# Paw skin sphingolipids in aged mice on a serine/glycine-depleted versus control diet

Aged male C57BL/6J mice were fed either a control diet or a diet lacking serine and glycine, and sphingolipids in their paw skin were measured with a targeted panel. Serine is the usual substrate of serine palmitoyltransferase, the first enzyme of sphingolipid synthesis. When serine is scarce, the enzyme uses alanine and makes atypical 1-deoxysphingolipids.

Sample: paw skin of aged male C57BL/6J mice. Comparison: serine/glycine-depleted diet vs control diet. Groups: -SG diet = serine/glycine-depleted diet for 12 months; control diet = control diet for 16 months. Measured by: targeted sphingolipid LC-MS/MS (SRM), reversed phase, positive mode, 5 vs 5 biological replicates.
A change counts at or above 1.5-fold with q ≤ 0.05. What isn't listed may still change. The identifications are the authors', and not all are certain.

Of 35 compounds compared, 3 were higher and none lower in “-SG diet” than in “control diet”.

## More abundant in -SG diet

| Compound | Fold |
| --- | --- |
| Cer 18:0;O/18:0 | 3-fold |
| Cer 18:0;O/22:0 | 2-fold |
| Cer 18:0;O/20:0 | 1.9-fold |

Three species pass the test, and all are 1-deoxydihydroceramides (Cer 18:0;O with 18:0, 22:0 or 20:0 acyl chains). They are higher on the depleted diet, which is what the enzyme's switch from serine to alanine predicts.